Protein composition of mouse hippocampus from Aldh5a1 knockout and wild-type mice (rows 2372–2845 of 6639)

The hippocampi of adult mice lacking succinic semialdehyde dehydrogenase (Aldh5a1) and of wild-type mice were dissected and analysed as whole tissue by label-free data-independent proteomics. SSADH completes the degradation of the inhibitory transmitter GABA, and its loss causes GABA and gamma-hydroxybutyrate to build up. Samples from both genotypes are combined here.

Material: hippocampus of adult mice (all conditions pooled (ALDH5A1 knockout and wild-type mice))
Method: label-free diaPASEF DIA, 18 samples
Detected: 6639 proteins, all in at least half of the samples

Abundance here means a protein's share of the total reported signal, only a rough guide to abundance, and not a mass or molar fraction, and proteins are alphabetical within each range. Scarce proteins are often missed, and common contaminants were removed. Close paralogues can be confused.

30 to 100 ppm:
gene	name
Abcb8	Mitochondrial potassium channel ATP-binding subunit
Abce1	ATP-binding cassette sub-family E member 1
Abhd12	Lysophosphatidylserine lipase ABHD12
Abhd5	1-acylglycerol-3-phosphate O-acyltransferase ABHD5
Acads	Short-chain specific acyl-CoA dehydrogenase, mitochondrial
Acot11	Acyl-coenzyme A thioesterase 11
Acsl1	Long-chain-fatty-acid--CoA ligase 1
Acss1	Acetyl-coenzyme A synthetase 2-like, mitochondrial
Actmap	Actin maturation protease
Adcy3	Adenylate cyclase type 3
Adgrb1	Adhesion G protein-coupled receptor B1
Adgrl3	Adhesion G protein-coupled receptor L3
Adprs	ADP-ribosylhydrolase ARH3
Agap1	Arf-GAP with GTPase, ANK repeat and PH domain-containing protein 1
Agfg2	Arf-GAP domain and FG repeat-containing protein 2
Agpat3	1-acyl-sn-glycerol-3-phosphate acyltransferase gamma
Aimp2	Aminoacyl tRNA synthase complex-interacting multifunctional protein 2
Akr1e2	1,5-anhydro-D-fructose reductase
Akr7a2	Aflatoxin B1 aldehyde reductase member 2
Akt3	RAC-gamma serine/threonine-protein kinase
Alad	Delta-aminolevulinic acid dehydratase
Ankrd46	Ankyrin repeat domain-containing protein 46
Anxa11	Annexin A11
Ap1s1	AP-1 complex subunit sigma-1A
Aplp1	Amyloid beta precursor like protein 1
Apoa4	Apolipoprotein A-IV
Appl2	DCC-interacting protein 13-beta
Arfgef3	Brefeldin A-inhibited guanine nucleotide-exchange protein 3
Arhgap12	Rho GTPase-activating protein 12
Arhgap23	Rho GTPase-activating protein 23
Arhgap32	Rho GTPase-activating protein 32
Arhgap35	Rho GTPase-activating protein 35
Arhgap44	Rho GTPase-activating protein 44
Arpc1b	Actin-related protein 2/3 complex subunit 1B
Arvcf	Splicing regulator ARVCF
Asah1	Acid ceramidase
Asphd2	Aspartate beta-hydroxylase domain-containing protein 2
Aspscr1	Tether containing UBX domain for GLUT4
Ass1	Argininosuccinate synthase
Atg3	Ubiquitin-like-conjugating enzyme ATG3
Atg4b	Cysteine protease
Atg9a	Autophagy-related protein 9A
Atl2	Atlastin-2
Atp1b3	Sodium/potassium-transporting ATPase subunit beta-3
Bcar3	Breast cancer anti-estrogen resistance protein 3 homolog
Bcl2l1	Bcl-2-like protein 1
Bcs1l	Mitochondrial chaperone BCS1
Begain	Brain-enriched guanylate kinase-associated protein
Birc6	Dual E2 ubiquitin-conjugating enzyme/E3 ubiquitin-protein ligase BIRC6
Bpgm	Bisphosphoglycerate mutase
Brinp1	BMP/retinoic acid-inducible neural-specific protein 1
Bzw1	eIF5-mimic protein 2
C1qtnf4	Complement C1q tumor necrosis factor-related protein 4
C4b	Complement C4-B
Cacna1b	Voltage-dependent N-type calcium channel subunit alpha
Cacnb1	Voltage-dependent L-type calcium channel subunit beta-1
Cacnb3	Voltage-dependent L-type calcium channel subunit beta-3
Cacnb4	Voltage-dependent L-type calcium channel subunit beta-4
Camkk1	Calcium/calmodulin-dependent protein kinase kinase 1
Capza1	F-actin-capping protein subunit alpha
Cbr4	3-oxoacyl-[acyl-carrier-protein] reductase
Cbx1	Chromobox protein homolog 1
Cbx5	Chromobox protein homolog 5
Ccdc22	Coiled-coil domain-containing protein 22
Ccdc47	PAT complex subunit CCDC47
Cdc34	Ubiquitin-conjugating enzyme E2 R1
Cdh11	Cadherin-11
Cdv3	Protein CDV3
Cep170b	Centrosomal protein of 170 kDa protein B
Cers1	Ceramide synthase 1
Cers2	Ceramide synthase 2
Chid1	Chitinase domain-containing protein 1
Chmp1a	Charged multivesicular body protein 1a
Cic	Protein capicua homolog
Clcn3	H(+)/Cl(-) exchange transporter 3
Clic1	Chloride intracellular channel protein 1
Clpb	Mitochondrial disaggregase
Cmip	C-Maf-inducing protein
Cnot1	CCR4-NOT transcription complex subunit 1
Coa3	Cytochrome c oxidase assembly factor 3 homolog, mitochondrial
Commd8	COMM domain-containing protein 8
Coro2a	Coronin-2A
Cpd	Carboxypeptidase D
Cpne1	Copine-1
Cpox	Oxygen-dependent coproporphyrinogen-III oxidase, mitochondrial
Cpq	Carboxypeptidase Q
Cracdl	Capping protein inhibiting regulator of actin like
Creld1	Protein disulfide isomerase Creld1
Cryl1	Lambda-crystallin homolog
Cryz	Quinone oxidoreductase
Csnk1a1	Casein kinase I isoform alpha
Csnk1g2	Casein kinase I isoform gamma-2
Csnk2a2	Casein kinase II subunit alpha'
Ctsa	Lysosomal protective protein
Ctsz	Cathepsin Z
Cul5	Cullin-5
Cyb5b	Cytochrome b5 type B
Cyld	Ubiquitin carboxyl-terminal hydrolase CYLD
D430041D05Rik	RIKEN cDNA D430041D05 gene
Dap3	Small ribosomal subunit protein mS29
Dcaf7	DDB1- and CUL4-associated factor 7
Dcakd	Dephospho-CoA kinase domain-containing protein
Dcc	Netrin receptor DCC
Dctn4	Dynactin subunit 4
Ddx3y	ATP-dependent RNA helicase DDX3Y
Ddx46	Probable ATP-dependent RNA helicase DDX46
Denr	Density-regulated protein
Dgkh	Diacylglycerol kinase eta
Dhcr7	7-dehydrocholesterol reductase
Dhodh	Dihydroorotate dehydrogenase (quinone), mitochondrial
Dhrs4	Dehydrogenase/reductase SDR family member 4
Dnajb2	DnaJ homolog subfamily B member 2
Dnajc7	DnaJ homolog subfamily C member 7
Doc2a	Double C2-like domain-containing protein alpha
Dock4	Dedicator of cytokinesis protein 4
Ech1	Delta(3,5)-Delta(2,4)-dienoyl-CoA isomerase, mitochondrial
Echdc1	Ethylmalonyl-CoA decarboxylase
Edc4	Enhancer of mRNA-decapping protein 4
Edf1	Endothelial differentiation-related factor 1
Eea1	Early endosome antigen 1
Eef1akmt1	EEF1A lysine methyltransferase 1
Efnb3	Ephrin-B3
Eif1	Eukaryotic translation initiation factor 1
Eif3i	Eukaryotic translation initiation factor 3 subunit I
Eif3m	Eukaryotic translation initiation factor 3 subunit M
Elp2	Elongator complex protein 2
Emc2	ER membrane protein complex subunit 2
Emc3	ER membrane protein complex subunit 3
Emc7	Endoplasmic reticulum membrane protein complex subunit 7
Eml2	Echinoderm microtubule-associated protein-like 2
Eps15l1	Epidermal growth factor receptor substrate 15-like 1
Ero1b	ERO1-like protein beta
Ethe1	Persulfide dioxygenase ETHE1, mitochondrial
Fads2	Acyl-CoA 6-desaturase
Fahd1	Oxaloacetate tautomerase FAHD1, mitochondrial
Faim2	Protein lifeguard 2
Fam120c	Constitutive coactivator of PPAR-gamma-like protein 2
Fam234b	Protein FAM234B
Fbll1	RNA 2'-O-methyltransferase FBLL1
Fbxo41	F-box only protein 41
Fhl1	Four and a half LIM domains protein 1
Fig4	Polyphosphoinositide phosphatase
Fn3krp	Ketosamine-3-kinase
Fnbp1	Formin-binding protein 1
Fyn	Tyrosine-protein kinase Fyn
Gabarapl2	Gamma-aminobutyric acid receptor-associated protein-like 2
Gabra5	Gamma-aminobutyric acid receptor subunit alpha-5
Gabrg2	Gamma-aminobutyric acid receptor subunit gamma-2
Gadd45gip1	Large ribosomal subunit protein mL64
Galc	Galactocerebrosidase
Gbe1	1,4-alpha-glucan-branching enzyme
Get4	Golgi to ER traffic protein 4 homolog
Gfus	GDP-L-fucose synthase
Git2	GIT ArfGAP 2
Gnpda1	Glucosamine-6-phosphate deaminase 1
Golga7	Golgin subfamily A member 7
Gpr17	Uracil nucleotide/cysteinyl leukotriene receptor
Gpsm1	G-protein-signaling modulator 1
Gpt2	Alanine aminotransferase 2
Grm7	Metabotropic glutamate receptor 7
Gstz1	Maleylacetoacetate isomerase
H1f10	H1 histone family, member X
Haghl	Hydroxyacylglutathione hydrolase-like protein
Hcn1	Potassium/sodium hyperpolarization-activated cyclic nucleotide-gated channel 1
Hcn4	Potassium/sodium hyperpolarization-activated cyclic nucleotide-gated channel 4
Hdac11	Histone deacetylase 11
Hddc2	5'-deoxynucleotidase HDDC2
Hdgfl2	Hepatoma-derived growth factor-related protein 2
Hdlbp	Vigilin
Hectd3	E3 ubiquitin-protein ligase HECTD3
Hmox2	Heme oxygenase 2
Homer2	Homer protein homolog 2
Hsd17b11	Estradiol 17-beta-dehydrogenase 11
Hsdl2	Hydroxysteroid dehydrogenase-like protein 2
Hspb1	Heat shock protein beta-1
Hspbp1	Hsp70-binding protein 1
Huwe1	E3 ubiquitin-protein ligase HUWE1
Iars1	Isoleucine--tRNA ligase, cytoplasmic
Ids	Iduronate 2-sulfatase
Ier3ip1	Immediate early response 3-interacting protein 1
Inpp4a	Inositol polyphosphate-4-phosphatase type I A
Inppl1	Phosphatidylinositol 3,4,5-trisphosphate 5-phosphatase 2
Ints9	Integrator complex subunit 9
Ipo4	Importin-4
Iqsec3	IQ motif and SEC7 domain-containing protein 3
Itih2	Inter-alpha-trypsin inhibitor heavy chain H2
Itm2c	Integral membrane protein 2C
Itpk1	Inositol-tetrakisphosphate 1-kinase
Kcnd1	A-type voltage-gated potassium channel KCND1
Kcnd3	A-type voltage-gated potassium channel KCND3
Kcnip2	A-type potassium channel modulatory protein KCNIP2
Kcnip4	Kv channel-interacting protein 4
Kcnj3	G protein-activated inward rectifier potassium channel 1
Kif1a	plus-end-directed kinesin ATPase
Kif1b	Kinesin-like protein KIF1B
Kif3a	Kinesin-like protein
Kif3c	Kinesin-like protein KIF3C
Kpna1	Importin subunit alpha-5
Kpna4	Importin subunit alpha-3
Kpna6	Importin subunit alpha-7
Ksr1	Kinase suppressor of Ras 1
Lactb	Serine beta-lactamase-like protein LACTB, mitochondrial
Lamp2	Lysosome-associated membrane glycoprotein 2
Lamtor1	Ragulator complex protein LAMTOR1
Lamtor3	Ragulator complex protein LAMTOR3
Limch1	LIM and calponin homology domains-containing protein 1
Lmtk3	non-specific serine/threonine protein kinase
Lrba	Lipopolysaccharide-responsive and beige-like anchor protein
Lrrc40	Leucine-rich repeat-containing protein 40
Lsm14a	Protein LSM14 homolog A
Lsm6	U6 snRNA-associated Sm-like protein LSm6
Lyrm4	LYR motif-containing protein 4
Lztfl1	Leucine zipper transcription factor-like protein 1
Map1s	Microtubule-associated protein 1S
Map2k6	Dual specificity mitogen-activated protein kinase kinase 6
Marchf5	E3 ubiquitin-protein ligase MARCHF5
Mark4	MAP/microtubule affinity-regulating kinase 4
Matk	Megakaryocyte-associated tyrosine-protein kinase
Matn4	Matrilin-4
Mboat7	Membrane-bound acylglycerophosphatidylinositol O-acyltransferase MBOAT7
Mcee	Methylmalonyl-CoA epimerase, mitochondrial
Mcur1	Mitochondrial calcium uniporter regulator 1
Me2	NAD-dependent malic enzyme, mitochondrial
Mettl26	Methyltransferase-like 26
Miga2	Mitoguardin 2
Mink1	Misshapen-like kinase 1
Mlst8	Target of rapamycin complex subunit LST8
Mmab	Corrinoid adenosyltransferase MMAB
Mmut	Methylmalonyl-CoA mutase, mitochondrial
Morn4	MORN repeat-containing protein 4
Mpdu1	Mannose-P-dolichol utilization defect 1 protein
Mpp1	55 kDa erythrocyte membrane protein
Mrpl17	Large ribosomal subunit protein bL17m
Mrpl18	Large ribosomal subunit protein uL18m
Mrpl28	Large ribosomal subunit protein bL28m
Mrpl37	Large ribosomal subunit protein mL37
Mrpl38	Large ribosomal subunit protein mL38
Mrpl53	Large ribosomal subunit protein mL53
Mrpl55	Large ribosomal subunit protein mL55
Mrpl9	Large ribosomal subunit protein bL9m
Mrps10	Small ribosomal subunit protein uS10m
Mta2	Metastasis-associated protein MTA2
Mthfd1l	Monofunctional C1-tetrahydrofolate synthase, mitochondrial
Mtor	Serine/threonine-protein kinase mTOR
Mycbp	c-Myc-binding protein
Myg1	MYG1 exonuclease
Myl6b	Myosin light chain 6B
Naa20	N-alpha-acetyltransferase 20
Naa35	N-alpha-acetyltransferase 35, NatC auxiliary subunit
Nanp	N-acylneuraminate-9-phosphatase
Naprt	Nicotinate phosphoribosyltransferase
Ndel1	Nuclear distribution protein nudE-like 1
Ndufaf3	NADH dehydrogenase [ubiquinone] 1 alpha subcomplex assembly factor 3
Ndufb1	NADH dehydrogenase [ubiquinone] 1 beta subcomplex subunit 1
Necab1	N-terminal EF-hand calcium-binding protein 1
Nedd4l	E3 ubiquitin-protein ligase NEDD4-like
Nelfcd	Negative elongation factor D
Nos1	Nitric oxide synthase 1
Npc2	NPC intracellular cholesterol transporter 2
Nrbp2	Nuclear receptor-binding protein 2
Nrp2	Neuropilin-2
Nrxn3	Neurexin-3
Nsdhl	Sterol-4-alpha-carboxylate 3-dehydrogenase, decarboxylating
Nsmf	NMDA receptor synaptonuclear signaling and neuronal migration factor
Ntmt1	N-terminal Xaa-Pro-Lys N-methyltransferase 1
Nudcd1	NudC domain-containing protein 1
Nudt16	U8 snoRNA-decapping enzyme
Nudt17	m7GpppN-mRNA hydrolase NUDT17
Nudt4	Diphosphoinositol polyphosphate phosphohydrolase 2
Oplah	5-oxoprolinase
Osbp	Oxysterol-binding protein 1
Osbpl1a	Oxysterol-binding protein-related protein 1
Otud6b	Deubiquitinase OTUD6B
Oxld1	Oxidoreductase-like domain-containing protein 1
P2ry12	P2Y purinoceptor 12
Papss1	Bifunctional 3'-phosphoadenosine 5'-phosphosulfate synthase 1
Parn	Poly(A)-specific ribonuclease PARN
Pbdc1	Protein PBDC1
Pcbd2	4a-hydroxytetrahydrobiopterin dehydratase
Pcbp3	Poly(rC)-binding protein 3
Pcyt1b	Choline-phosphate cytidylyltransferase B
Pdap1	28 kDa heat- and acid-stable phosphoprotein
Pdcd4	Programmed cell death protein 4
Pdcd6ip	Programmed cell death 6-interacting protein
Pde4d	Phosphodiesterase
Pdlim4	PDZ and LIM domain protein 4
Pdpk1	3-phosphoinositide-dependent protein kinase 1
Pdzd11	PDZ domain-containing protein 11
Pex19	Peroxisomal biogenesis factor 19
Pfas	Phosphoribosylformylglycinamidine synthase
Pgap1	GPI inositol-deacylase
Pgm3	Phosphoacetylglucosamine mutase
Pgpep1	Pyroglutamyl-peptidase 1
Pkia	cAMP-dependent protein kinase inhibitor alpha
Pla2g15	Lysosomal phospholipase A and acyltransferase
Plcxd3	PI-PLC X domain-containing protein 3
Plrg1	Pleiotropic regulator 1
Plxna2	Plexin-A2
Pnkd	Probable thioesterase PNKD
Ppp1r12a	Protein phosphatase 1 regulatory subunit 12A
Ppp1r12c	Protein phosphatase 1 regulatory subunit 12C
Ppp1r21	Protein phosphatase 1 regulatory subunit 21
Ppp1r8	Nuclear inhibitor of protein phosphatase 1
Ppp2r5a	Serine/threonine-protein phosphatase 2A 56 kDa regulatory subunit alpha isoform
Ppp2r5b	Serine/threonine-protein phosphatase 2A 56 kDa regulatory subunit beta isoform
Ppt1	Palmitoyl-protein thioesterase 1
Prdx4	Peroxiredoxin-4
Prkaa1	5'-AMP-activated protein kinase catalytic subunit alpha-1
Prkar2a	cAMP-dependent protein kinase type II-alpha regulatory subunit
Prkcz	Protein kinase C zeta type
Prodh	Proline dehydrogenase 1, mitochondrial
Prpf3	U4/U6 small nuclear ribonucleoprotein Prp3
Prph	Peripherin
Psmd5	26S proteasome non-ATPase regulatory subunit 5
Ptcd3	Small ribosomal subunit protein mS39
Ptgr3	Prostaglandin reductase-3
Ptn	Pleiotrophin
Ptprn2	Receptor-type tyrosine-protein phosphatase N2
Pts	6-pyruvoyl tetrahydrobiopterin synthase
Puf60	Poly(U)-binding-splicing factor PUF60
Pycr3	Pyrroline-5-carboxylate reductase 3
R3hcc1	R3H and coiled-coil domain-containing protein 1
Rab23	Ras-related protein Rab-23
Rab33b	Ras-related protein Rab-33B
Rab3gap1	Rab3 GTPase-activating protein catalytic subunit
Rabgap1	Rab GTPase-activating protein 1
Ralb	Ras-related protein Ral-B
Ralbp1	RalA-binding protein 1
Raly	RNA-binding protein Raly
Ranbp3	Ran-binding protein 3
Rap2c	Ras-related protein Rap-2c
Rbm14	RNA-binding protein 14
Rcc1	Regulator of chromosome condensation
Rdx	Radixin
Rftn2	Raftlin-2
Rgs14	Regulator of G-protein signaling 14
Rheb	GTP-binding protein Rheb
Rhot2	Mitochondrial Rho GTPase 2
Rimoc1	RAB7A-interacting MON1-CCZ1 complex subunit 1
Rlbp1	Retinaldehyde-binding protein 1
Robo1	Roundabout homolog 1
Rpl37a	Large ribosomal subunit protein eL43
Rptor	Regulatory-associated protein of mTOR
Rragc	Ras-related GTP-binding protein C
Rragd	Ras-related GTP-binding protein D
Rras2	Ras-related protein R-Ras2
Rtn4ip1	NAD(P)H oxidoreductase RTN4IP1, mitochondrial
Rundc3a	RUN domain-containing protein 3A
S100a10	Protein S100-A10
S100a6	Protein S100-A6
Sae1	SUMO-activating enzyme subunit 1
Safb2	Scaffold attachment factor B2
Sarm1	NAD(+) hydrolase SARM1
Scg3	Secretogranin-3
Scg5	Neuroendocrine protein 7B2
Scn3b	Sodium channel regulatory subunit beta-3
Scrg1	Scrapie-responsive protein 1
Sdf2	Stromal cell-derived factor 2
Sdr39u1	Epimerase family protein SDR39U1
Sec61a1	Protein transport protein Sec61 subunit alpha isoform 1
Sec63	Translocation protein SEC63 homolog
Selenbp1	Methanethiol oxidase
Septin4	Septin-4
Sez6l2	Seizure 6-like protein 2
Sf3a1	Splicing factor 3A subunit 1
Sf3b4	Splicing factor 3B subunit 4
Sh2b1	SH2B adapter protein 1
Slc22a23	Solute carrier family 22 member 23
Slc35b1	Solute carrier family 35 member B1
Slc39a6	Zinc transporter ZIP6
Slc7a14	Solute carrier family 7 member 14
Slc7a8	Large neutral amino acids transporter small subunit 2
Smad4	Mothers against decapentaplegic homolog 4
Smap1	Stromal membrane-associated protein 1
Smpd3	Sphingomyelin phosphodiesterase 3
Snrnp40	U5 small nuclear ribonucleoprotein 40 kDa protein
Snrpc	U1 small nuclear ribonucleoprotein C
Snrpe	Small nuclear ribonucleoprotein E
Snrpf	Small nuclear ribonucleoprotein F
Snta1	Alpha-1-syntrophin
Snx17	Sorting nexin-17
Snx18	Sorting nexin
Snx2	Sorting nexin-2
Snx7	Sorting nexin 7
Sorbs1	Sorbin and SH3 domain containing 1
Spire1	Protein spire homolog 1
Sptbn4	Spectrin beta chain
Sqstm1	Sequestosome-1
Srp54	Signal recognition particle subunit SRP54
Srp68	Signal recognition particle subunit SRP68
Srrm2	Serine/arginine repetitive matrix protein 2
Stk24	Serine/threonine-protein kinase 24
Strip1	Striatin-interacting protein 1
Syt12	Synaptotagmin-12
Syt13	Synaptotagmin-13
Tamm41	Phosphatidate cytidylyltransferase, mitochondrial
Taok2	Serine/threonine-protein kinase TAO2
Tars3	Threonine--tRNA ligase 2, cytoplasmic
Tax1bp1	Tax1-binding protein 1 homolog
Tbc1d14	TBC1 domain family member 14
Tbcc	Tubulin-specific chaperone C
Tbce	Tubulin-specific chaperone E
Tbcel	Tubulin-specific chaperone cofactor E-like protein
Tdrkh	Tudor and KH domain-containing protein
Thtpa	Thiamine-triphosphatase
Timm10b	Mitochondrial import inner membrane translocase subunit Tim10 B
Timm23	Mitochondrial import inner membrane translocase subunit Tim23
Timm8b	Mitochondrial import inner membrane translocase subunit Tim8 B
Tjp2	Tight junction protein 2
Tkfc	Triokinase/FMN cyclase
Tm9sf4	Transmembrane 9 superfamily member 4
Tmem119	Transmembrane protein 119
Tmem132b	Transmembrane protein 132B
Tmem14c	Transmembrane protein 14C
Tmem160	Transmembrane protein 160
Tmem38a	Trimeric intracellular cation channel type A
Tmem63b	Mechanosensitive cation channel TMEM63B
Tmem9b	Transmembrane protein 9B
Tmod1	Tropomodulin-1
Tnpo3	Transportin-3
Tomm34	Mitochondrial import receptor subunit TOM34
Top2b	DNA topoisomerase 2-beta
Tp53bp1	TP53-binding protein 1
Tph2	Tryptophan 5-hydroxylase 2
Tprg1l	Tumor protein p63-regulated gene 1-like protein
Trappc10	Trafficking protein particle complex subunit 10
Trappc13	Trafficking protein particle complex subunit 13
Trappc2b	Trafficking protein particle complex 2B
Tsc22d3	TSC22 domain family protein 3
Tspan9	Tetraspanin-9
Ttc1	Tetratricopeptide repeat protein 1
Ttc19	Tetratricopeptide repeat protein 19, mitochondrial
Ttc7b	Tetratricopeptide repeat protein 7B
Ttc9b	Tetratricopeptide repeat protein 9B
Ttyh3	Protein tweety homolog 3
Tubg1	Tubulin gamma-1 chain
Txndc5	Thioredoxin domain-containing protein 5
Txndc9	Thioredoxin domain-containing protein 9
Txnrd2	Thioredoxin reductase 2, mitochondrial
Uap1l1	UDP-N-acetylhexosamine pyrophosphorylase-like protein 1
Ube2h	Ubiquitin-conjugating enzyme E2 H
Ube2q1	Ubiquitin-conjugating enzyme E2 Q1
Ube2v2	Ubiquitin-conjugating enzyme E2 variant 2
Ubfd1	Ubiquitin domain-containing protein UBFD1
Ubqln4	Ubiquilin-4
Ubtd2	Ubiquitin domain-containing protein 2
Ubxn6	UBX domain-containing protein 6
Uck1	Uridine-cytidine kinase 1
Uckl1	Uridine-cytidine kinase-like 1
Unc119	Protein unc-119 homolog A
Unc13a	Protein unc-13 homolog A
Unc13b	Unc-13 homolog B
Usp10	Ubiquitin carboxyl-terminal hydrolase 10
Usp7	Ubiquitin carboxyl-terminal hydrolase 7
Vldlr	Very low-density lipoprotein receptor
Vps51	Vacuolar protein sorting-associated protein 51 homolog
Vwa5a	von Willebrand factor A domain-containing protein 5A
Washc5	WASH complex subunit 5
Wdr45b	WD repeat domain phosphoinositide-interacting protein 3
Wdr48	WD repeat-containing protein 48
Wipi2	WD repeat domain phosphoinositide-interacting protein 2
Wnk1	Serine/threonine-protein kinase WNK1
Wwp2	NEDD4-like E3 ubiquitin-protein ligase WWP2
Xkr4	XK-related protein 4
Xpo1	Exportin-1
Ybx1	Y-box-binding protein 1
Yme1l1	ATP-dependent zinc metalloprotease YME1L1
Ythdf2	YTH domain-containing family protein 2
Ythdf3	YTH domain-containing family protein 3
Zbtb18	Zinc finger and BTB domain-containing protein 18
Zc3h7b	Zinc finger CCCH type containing 7B
Zfr	Zinc finger RNA-binding protein
Znf207	BUB3-interacting and GLEBS motif-containing protein ZNF207
Zranb2	Zinc finger Ran-binding domain-containing protein 2